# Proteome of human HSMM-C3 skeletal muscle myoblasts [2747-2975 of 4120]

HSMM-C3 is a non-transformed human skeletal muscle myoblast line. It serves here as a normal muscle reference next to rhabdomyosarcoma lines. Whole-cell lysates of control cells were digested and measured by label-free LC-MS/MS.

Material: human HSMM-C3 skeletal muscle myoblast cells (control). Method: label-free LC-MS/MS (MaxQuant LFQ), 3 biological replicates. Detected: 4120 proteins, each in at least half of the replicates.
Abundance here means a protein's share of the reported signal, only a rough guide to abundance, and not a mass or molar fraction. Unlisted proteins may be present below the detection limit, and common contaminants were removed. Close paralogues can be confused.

2747. EXOSC8 (Exosome complex component RRP43) [Q96B26]: 14 ppm
2748. BLM (RecQ-like DNA helicase BLM) [P54132]: 14 ppm
2749. CUTA (Protein CutA) [O60888]: 14 ppm
2750. LSM12 (Protein LSM12) [Q3MHD2]: 14 ppm
2751. DMAP1 (DNA methyltransferase 1-associated protein 1) [Q9NPF5]: 14 ppm
2752. EARS2 (Nondiscriminating glutamyl-tRNA synthetase EARS2, mitochondrial) [Q5JPH6]: 13 ppm
2753. SURF1 (Surfeit locus protein 1) [Q15526]: 13 ppm
2754. SRP19 (Signal recognition particle 19 kDa protein) [P09132]: 13 ppm
2755. EIF2B1 (Translation initiation factor eIF2B subunit alpha) [Q14232]: 13 ppm
2756. GAPVD1 (GTPase-activating protein and VPS9 domain-containing protein 1) [Q14C86]: 13 ppm
2757. DERL2 (Derlin-2) [Q9GZP9]: 13 ppm
2758. EHBP1L1 (EH domain-binding protein 1-like protein 1) [Q8N3D4]: 13 ppm
2759. SCAF1 (Splicing factor, arginine/serine-rich 19) [Q9H7N4]: 13 ppm
2760. MPST (3-mercaptopyruvate sulfurtransferase) [P25325]: 13 ppm
2761. AP3S1 (AP-3 complex subunit sigma-1) [Q92572]: 13 ppm
2762. SLC35E1 (Solute carrier family 35 member E1) [Q96K37]: 13 ppm
2763. CROT (Peroxisomal carnitine O-octanoyltransferase) [Q9UKG9]: 13 ppm
2764. FYN (Tyrosine-protein kinase Fyn) [P06241]: 13 ppm
2765. TBCD (Tubulin-specific chaperone D) [Q9BTW9]: 13 ppm
2766. ATP6AP1 (V-type proton ATPase subunit S1) [Q15904]: 13 ppm
2767. UBA3 (NEDD8-activating enzyme E1 catalytic subunit) [Q8TBC4]: 13 ppm
2768. NUDT9 (ADP-ribose pyrophosphatase, mitochondrial) [Q9BW91]: 13 ppm
2769. NUDT1 (Oxidized purine nucleoside triphosphate hydrolase) [P36639]: 13 ppm
2770. NOP53 (Ribosome biogenesis protein NOP53) [Q9NZM5]: 13 ppm
2771. NAE1 (NEDD8-activating enzyme E1 regulatory subunit) [Q13564]: 13 ppm
2772. EMC10 (ER membrane protein complex subunit 10) [Q5UCC4]: 13 ppm
2773. YKT6 (Synaptobrevin homolog YKT6) [O15498]: 13 ppm
2774. SNAPIN (SNARE-associated protein Snapin) [O95295]: 13 ppm
2775. YAP1 (Transcriptional coactivator YAP1) [P46937]: 13 ppm
2776. NEDD4L (E3 ubiquitin-protein ligase NEDD4-like) [Q96PU5]: 13 ppm
2777. UNC45A (Protein unc-45 homolog A) [Q9H3U1]: 13 ppm
2778. KIAA2013 (Uncharacterized protein KIAA2013) [Q8IYS2]: 13 ppm
2779. FRYL (Protein furry homolog-like) [O94915]: 13 ppm
2780. VMP1 (Vacuole membrane protein 1) [Q96GC9]: 13 ppm
2781. DNAJC5 (DnaJ homolog subfamily C member 5) [Q9H3Z4]: 13 ppm
2782. SLC25A20 (Mitochondrial carnitine/acylcarnitine carrier protein) [O43772]: 13 ppm
2783. UFM1 (Ubiquitin-fold modifier 1) [P61960]: 13 ppm
2784. APOOL (MICOS complex subunit MIC27) [Q6UXV4]: 13 ppm
2785. EDC3 (Enhancer of mRNA-decapping protein 3) [Q96F86]: 13 ppm
2786. PPP2R5E (Serine/threonine-protein phosphatase 2A 56 kDa regulatory subunit epsilon isoform) [Q16537]: 13 ppm
2787. UBE2K (Ubiquitin-conjugating enzyme E2 K) [P61086]: 13 ppm
2788. BCL7A (B-cell CLL/lymphoma 7 protein family member A) [Q4VC05]: 13 ppm
2789. COX7A2L (Cytochrome c oxidase subunit 7A2-like, mitochondrial) [O14548]: 13 ppm
2790. PRDX2 (Peroxiredoxin-2) [P32119]: 13 ppm
2791. PGS1 (CDP-diacylglycerol--glycerol-3-phosphate 3-phosphatidyltransferase, mitochondrial) [Q32NB8]: 13 ppm
2792. RRP15 (RRP15-like protein) [Q9Y3B9]: 13 ppm
2793. MIA2 (Melanoma inhibitory activity protein 2) [Q96PC5]: 13 ppm
2794. STRN3 (Striatin-3) [Q13033]: 13 ppm
2795. EIF2AK2 (Interferon-induced, double-stranded RNA-activated protein kinase) [P19525]: 13 ppm
2796. PYROXD2 (Pyridine nucleotide-disulfide oxidoreductase domain-containing protein 2) [Q8N2H3]: 13 ppm
2797. FAR1 (Fatty acyl-CoA reductase 1) [Q8WVX9]: 13 ppm
2798. GOLGA7 (Golgin subfamily A member 7) [Q7Z5G4]: 13 ppm
2799. CIAPIN1 (Anamorsin) [Q6FI81]: 13 ppm
2800. SMIM20 (Small integral membrane protein 20) [Q8N5G0]: 13 ppm
2801. RIC8A (Chaperone Ric-8A) [Q9NPQ8]: 13 ppm
2802. HYPK (Huntingtin-interacting protein K) [Q9NX55]: 13 ppm
2803. CDKAL1 (Threonylcarbamoyladenosine tRNA methylthiotransferase) [Q5VV42]: 13 ppm
2804. TRIM4 (E3 ubiquitin-protein ligase TRIM4) [Q9C037]: 13 ppm
2805. GATB (Glutamyl-tRNA(Gln) amidotransferase subunit B, mitochondrial) [O75879]: 13 ppm
2806. CAVIN3 (Caveolae-associated protein 3) [Q969G5]: 13 ppm
2807. WDR33 (pre-mRNA 3' end processing protein WDR33) [Q9C0J8]: 13 ppm
2808. BAG3 (BAG family molecular chaperone regulator 3) [O95817]: 13 ppm
2809. YIF1B (Protein YIF1B) [Q5BJH7]: 13 ppm
2810. ITGB2 (Integrin beta-2) [P05107]: 13 ppm
2811. PPP1R7 (Protein phosphatase 1 regulatory subunit 7) [Q15435]: 13 ppm
2812. NUMB (Protein numb homolog) [P49757]: 13 ppm
2813. CHMP2A (Charged multivesicular body protein 2a) [O43633]: 13 ppm
2814. PPM1B (Protein phosphatase 1B) [O75688]: 13 ppm
2815. XPNPEP3 (Xaa-Pro aminopeptidase 3) [Q9NQH7]: 13 ppm
2816. SPIN1 (Spindlin-1) [Q9Y657]: 13 ppm
2817. HIGD1A/HIGD1C (HIG1 domain family member 1A, mitochondrial) [Q9Y241]: 13 ppm
2818. RAP1A (Ras-related protein Rap-1A) [P62834]: 13 ppm
2819. CCDC88A (Girdin) [Q3V6T2]: 13 ppm
2820. EPHX1 (Epoxide hydrolase 1) [P07099]: 13 ppm
2821. GMPPB (Mannose-1-phosphate guanylyltransferase catalytic subunit beta) [Q9Y5P6]: 13 ppm
2822. TIGAR (Fructose-2,6-bisphosphatase TIGAR) [Q9NQ88]: 13 ppm
2823. STK4 (Serine/threonine-protein kinase 4) [Q13043]: 13 ppm
2824. ALG9 (Alpha-1,2-mannosyltransferase ALG9) [Q9H6U8]: 13 ppm
2825. VPS4A (Vacuolar protein sorting-associated protein 4A) [Q9UN37]: 13 ppm
2826. PPP3R1 (Calcineurin subunit B type 1) [P63098]: 13 ppm
2827. PRPS1 (Ribose-phosphate pyrophosphokinase 1) [P60891]: 13 ppm
2828. HERC4 (Probable E3 ubiquitin-protein ligase HERC4) [Q5GLZ8]: 13 ppm
2829. GOLGA1 (Golgin subfamily A member 1) [Q92805]: 13 ppm
2830. RAB2B (Ras-related protein Rab-2B) [Q8WUD1]: 12 ppm
2831. RPF1 (Ribosome production factor 1) [Q9H9Y2]: 12 ppm
2832. MBD2 (Methyl-CpG-binding domain protein 2) [Q9UBB5]: 12 ppm
2833. TERF2IP (Telomeric repeat-binding factor 2-interacting protein 1) [Q9NYB0]: 12 ppm
2834. CDK9 (Cyclin-dependent kinase 9) [P50750]: 12 ppm
2835. UQCC3 (Ubiquinol-cytochrome-c reductase complex assembly factor 3) [Q6UW78]: 12 ppm
2836. SPRYD7 (SPRY domain-containing protein 7) [Q5W111]: 12 ppm
2837. KRAS (GTPase KRas) [P01116]: 12 ppm
2838. TMEM70 (Transmembrane protein 70, mitochondrial) [Q9BUB7]: 12 ppm
2839. QRSL1 (Glutamyl-tRNA(Gln) amidotransferase subunit A, mitochondrial) [Q9H0R6]: 12 ppm
2840. STAU1 (Double-stranded RNA-binding protein Staufen homolog 1) [O95793]: 12 ppm
2841. CLASP2 (CLIP-associating protein 2) [O75122]: 12 ppm
2842. DDAH1 (N(G),N(G)-dimethylarginine dimethylaminohydrolase 1) [O94760]: 12 ppm
2843. PPP1CC (Serine/threonine-protein phosphatase PP1-gamma catalytic subunit) [P36873]: 12 ppm
2844. NAA50 (N-alpha-acetyltransferase 50) [Q9GZZ1]: 12 ppm
2845. CDH2 (Cadherin-2) [P19022]: 12 ppm
2846. POLE3 (DNA polymerase epsilon subunit 3) [Q9NRF9]: 12 ppm
2847. VTA1 (Vacuolar protein sorting-associated protein VTA1 homolog) [Q9NP79]: 12 ppm
2848. MED14 (Mediator of RNA polymerase II transcription subunit 14) [O60244]: 12 ppm
2849. DGLUCY (D-glutamate cyclase, mitochondrial) [Q7Z3D6]: 12 ppm
2850. PPP6C (Serine/threonine-protein phosphatase 6 catalytic subunit) [O00743]: 12 ppm
2851. AP3M1 (AP-3 complex subunit mu-1) [Q9Y2T2]: 12 ppm
2852. AGPAT4 (1-acyl-sn-glycerol-3-phosphate acyltransferase delta) [Q9NRZ5]: 12 ppm
2853. NEU1 (Sialidase-1) [Q99519]: 12 ppm
2854. SSU72 (RNA polymerase II subunit A C-terminal domain phosphatase SSU72) [Q9NP77]: 12 ppm
2855. HSPE1-MOB4 (10 kDa heat shock protein, mitochondrial) [S4R3N1]: 12 ppm
2856. MCAT (Malonyl-CoA-acyl carrier protein transacylase, mitochondrial) [Q8IVS2]: 12 ppm
2857. CHAF1B (Chromatin assembly factor 1 subunit B) [Q13112]: 12 ppm
2858. CRYAA (Alpha-crystallin A chain) [P02489]: 12 ppm
2859. LSG1 (Large subunit GTPase 1 homolog) [Q9H089]: 12 ppm
2860. TRIM22 (E3 ubiquitin-protein ligase TRIM22) [Q8IYM9]: 12 ppm
2861. DR1 (Protein Dr1) [Q01658]: 12 ppm
2862. PIP4K2B (Phosphatidylinositol 5-phosphate 4-kinase type-2 beta) [P78356]: 12 ppm
2863. STK24 (Serine/threonine-protein kinase 24) [Q9Y6E0]: 12 ppm
2864. DHX36 (ATP-dependent DNA/RNA helicase DHX36) [Q9H2U1]: 12 ppm
2865. FZD7 (Frizzled-7) [O75084]: 12 ppm
2866. MED15 (Mediator of RNA polymerase II transcription subunit 15) [Q96RN5]: 12 ppm
2867. UBXN7 (UBX domain-containing protein 7) [O94888]: 12 ppm
2868. RAB27A (Ras-related protein Rab-27A) [P51159]: 12 ppm
2869. TSG101 (Tumor susceptibility gene 101 protein) [Q99816]: 12 ppm
2870. MYO1E (Unconventional myosin-Ie) [Q12965]: 12 ppm
2871. PIGG (GPI ethanolamine phosphate transferase 2, catalytic subunit) [Q5H8A4]: 12 ppm
2872. C6orf120 (UPF0669 protein C6orf120) [Q7Z4R8]: 12 ppm
2873. GCSH (Glycine cleavage system H protein, mitochondrial) [P23434]: 12 ppm
2874. MTFR1L (Mitochondrial fission regulator 1-like) [Q9H019]: 12 ppm
2875. SETD3 (Actin-histidine N-methyltransferase) [Q86TU7]: 12 ppm
2876. PXDN (Peroxidasin homolog) [Q92626]: 12 ppm
2877. CDC27 (Cell division cycle protein 27 homolog) [P30260]: 12 ppm
2878. MYL1 (Myosin light chain 1/3, skeletal muscle isoform) [P05976]: 12 ppm
2879. PVR (Poliovirus receptor) [P15151]: 12 ppm
2880. RRP8 (Ribosomal RNA-processing protein 8) [O43159]: 12 ppm
2881. KIFC1 (Kinesin-like protein KIFC1) [Q9BW19]: 12 ppm
2882. ZEB2 (Zinc finger E-box-binding homeobox 2) [O60315]: 12 ppm
2883. FBXO30 (F-box only protein 30) [Q8TB52]: 12 ppm
2884. EXOC1 (Exocyst complex component 1) [Q9NV70]: 12 ppm
2885. PISD (Phosphatidylserine decarboxylase proenzyme, mitochondrial) [Q9UG56]: 12 ppm
2886. SUPT4H1 (Transcription elongation factor SPT4) [P63272]: 12 ppm
2887. TOLLIP (Toll-interacting protein) [Q9H0E2]: 12 ppm
2888. KPNA1 (Importin subunit alpha-5) [P52294]: 12 ppm
2889. CDC16 (Cell division cycle protein 16 homolog) [Q13042]: 12 ppm
2890. STAU2 (Double-stranded RNA-binding protein Staufen homolog 2) [Q9NUL3]: 12 ppm
2891. PRPSAP1 (Phosphoribosyl pyrophosphate synthase-associated protein 1) [Q14558]: 12 ppm
2892. LAMTOR3 (Ragulator complex protein LAMTOR3) [Q9UHA4]: 12 ppm
2893. GTF3C3 (General transcription factor 3C polypeptide 3) [Q9Y5Q9]: 12 ppm
2894. NOL11 (Nucleolar protein 11) [Q9H8H0]: 12 ppm
2895. CMSS1 (Protein CMSS1) [Q9BQ75]: 12 ppm
2896. TRAPPC3 (Trafficking protein particle complex subunit 3) [O43617]: 12 ppm
2897. CD68 (Macrosialin) [P34810]: 12 ppm
2898. ERCC2 (General transcription and DNA repair factor IIH helicase subunit XPD) [P18074]: 12 ppm
2899. PRRC2C (Protein PRRC2C) [Q9Y520]: 12 ppm
2900. XPO5 (Exportin-5) [Q9HAV4]: 12 ppm
2901. FUT11 (GDP-fucose protein O-fucosyltransferase 4) [Q495W5]: 12 ppm
2902. SLC30A1 (Proton-coupled zinc antiporter SLC30A1) [Q9Y6M5]: 12 ppm
2903. RNPEP (Aminopeptidase B) [Q9H4A4]: 12 ppm
2904. CHMP1A (Charged multivesicular body protein 1a) [Q9HD42]: 12 ppm
2905. PRKAA1 (5'-AMP-activated protein kinase catalytic subunit alpha-1) [Q13131]: 12 ppm
2906. YTHDF3 (YTH domain-containing family protein 3) [Q7Z739]: 12 ppm
2907. GCFC2 (Intron Large complex component GCFC2) [P16383]: 12 ppm
2908. NIT2 (Omega-amidase NIT2) [Q9NQR4]: 12 ppm
2909. DHX8 (ATP-dependent RNA helicase DHX8) [Q14562]: 12 ppm
2910. PRPSAP2 (Phosphoribosyl pyrophosphate synthase-associated protein 2) [O60256]: 11 ppm
2911. NUSAP1 (Nucleolar and spindle-associated protein 1) [Q9BXS6]: 11 ppm
2912. CLDN11 (Claudin-11) [O75508]: 11 ppm
2913. PLAA (Phospholipase A-2-activating protein) [Q9Y263]: 11 ppm
2914. MTPAP (Poly(A) RNA polymerase, mitochondrial) [Q9NVV4]: 11 ppm
2915. NHERF1 (Na(+)/H(+) exchange regulatory cofactor NHE-RF1) [O14745]: 11 ppm
2916. NSRP1 (Nuclear speckle splicing regulatory protein 1) [Q9H0G5]: 11 ppm
2917. GPR89A/GPR89B (Golgi pH regulator A) [B7ZAQ6]: 11 ppm
2918. ILKAP (Integrin-linked kinase-associated serine/threonine phosphatase 2C) [Q9H0C8]: 11 ppm
2919. ECI1 (Enoyl-CoA delta isomerase 1, mitochondrial) [P42126]: 11 ppm
2920. PPIL4 (Peptidyl-prolyl cis-trans isomerase-like 4) [Q8WUA2]: 11 ppm
2921. CD2BP2 (CD2 antigen cytoplasmic tail-binding protein 2) [O95400]: 11 ppm
2922. CMC1 (COX assembly mitochondrial protein homolog) [Q7Z7K0]: 11 ppm
2923. MECR (Enoyl-[acyl-carrier-protein] reductase, mitochondrial) [Q9BV79]: 11 ppm
2924. SMC5 (Structural maintenance of chromosomes protein 5) [Q8IY18]: 11 ppm
2925. MRPS33 (Small ribosomal subunit protein mS33) [Q9Y291]: 11 ppm
2926. BRCC3 (Lys-63-specific deubiquitinase BRCC36) [P46736]: 11 ppm
2927. GMPR2 (GMP reductase 2) [Q9P2T1]: 11 ppm
2928. ACOT7 (Cytosolic acyl coenzyme A thioester hydrolase) [O00154]: 11 ppm
2929. CALCOCO2 (Calcium-binding and coiled-coil domain-containing protein 2) [Q13137]: 11 ppm
2930. EMSY (BRCA2-interacting transcriptional repressor EMSY) [Q7Z589]: 11 ppm
2931. RPAP3 (RNA polymerase II-associated protein 3) [Q9H6T3]: 11 ppm
2932. DNTTIP2 (Deoxynucleotidyltransferase terminal-interacting protein 2) [Q5QJE6]: 11 ppm
2933. TUT7 (Terminal uridylyltransferase 7) [Q5VYS8]: 11 ppm
2934. EHMT1 (Histone-lysine N-methyltransferase EHMT1) [Q9H9B1]: 11 ppm
2935. ARPC5L (Actin-related protein 2/3 complex subunit 5-like protein) [Q9BPX5]: 11 ppm
2936. RGPD3 (RanBP2-like and GRIP domain-containing protein 3) [A6NKT7]: 11 ppm
2937. PBDC1 (Protein PBDC1) [Q9BVG4]: 11 ppm
2938. ALDH16A1 (Aldehyde dehydrogenase family 16 member A1) [Q8IZ83]: 11 ppm
2939. AGPAT1 (1-acyl-sn-glycerol-3-phosphate acyltransferase alpha) [Q99943]: 11 ppm
2940. HSPA4L (Heat shock 70 kDa protein 4L) [O95757]: 11 ppm
2941. TBCC (Tubulin-specific chaperone C) [Q15814]: 11 ppm
2942. POLR2I (DNA-directed RNA polymerase II subunit RPB9) [P36954]: 11 ppm
2943. CDC23 (Cell division cycle protein 23 homolog) [Q9UJX2]: 11 ppm
2944. TIMM17A (Mitochondrial import inner membrane translocase subunit Tim17-A) [Q99595]: 11 ppm
2945. SPC25 (Kinetochore protein Spc25) [Q9HBM1]: 11 ppm
2946. CEBPZ (CCAAT/enhancer-binding protein zeta) [Q03701]: 11 ppm
2947. AKAP17A (A-kinase anchor protein 17A) [Q02040]: 11 ppm
2948. DNAJC16 (DnaJ homolog subfamily C member 16) [Q9Y2G8]: 11 ppm
2949. KAT7 (Histone acetyltransferase KAT7) [O95251]: 11 ppm
2950. CHMP6 (Charged multivesicular body protein 6) [Q96FZ7]: 11 ppm
2951. LEO1 (RNA polymerase-associated protein LEO1) [Q8WVC0]: 11 ppm
2952. CEBPB (CCAAT/enhancer-binding protein beta) [P17676]: 11 ppm
2953. ATP1A3 (Sodium/potassium-transporting ATPase subunit alpha-3) [P13637]: 11 ppm
2954. SEPHS1 (Selenide, water dikinase 1) [P49903]: 11 ppm
2955. GPR108 (Protein GPR108) [Q9NPR9]: 11 ppm
2956. PLS1 (Plastin-1) [Q14651]: 11 ppm
2957. FTO (Alpha-ketoglutarate-dependent dioxygenase FTO) [Q9C0B1]: 11 ppm
2958. SCAF11 (Protein SCAF11) [Q99590]: 11 ppm
2959. ICMT (Protein-S-isoprenylcysteine O-methyltransferase) [O60725]: 11 ppm
2960. FOSL1 (Fos-related antigen 1) [P15407]: 11 ppm
2961. SLK (STE20-like serine/threonine-protein kinase) [Q9H2G2]: 11 ppm
2962. SLC1A3 (Excitatory amino acid transporter 1) [P43003]: 11 ppm
2963. GXYLT1 (Glucoside xylosyltransferase 1) [Q4G148]: 11 ppm
2964. BET1 (BET1 homolog) [O15155]: 11 ppm
2965. UGT8 (2-hydroxyacylsphingosine 1-beta-galactosyltransferase) [Q16880]: 11 ppm
2966. PYM1 (Partner of Y14 and mago) [Q9BRP8]: 11 ppm
2967. NDUFV3 (NADH dehydrogenase [ubiquinone] flavoprotein 3, mitochondrial) [P56181]: 11 ppm
2968. EIF2B2 (Translation initiation factor eIF2B subunit beta) [P49770]: 11 ppm
2969. NAT14 (Probable N-acetyltransferase 14) [Q8WUY8]: 11 ppm
2970. HEXIM1 (Protein HEXIM1) [O94992]: 11 ppm
2971. MTX3 (Metaxin-3) [Q5HYI7]: 11 ppm
2972. ADAM17 (Disintegrin and metalloproteinase domain-containing protein 17) [P78536]: 11 ppm
2973. SEPTIN8 (Septin-8) [Q92599]: 11 ppm
2974. SMC6 (Structural maintenance of chromosomes protein 6) [Q96SB8]: 11 ppm
2975. ORC3 (Origin recognition complex subunit 3) [Q9UBD5]: 11 ppm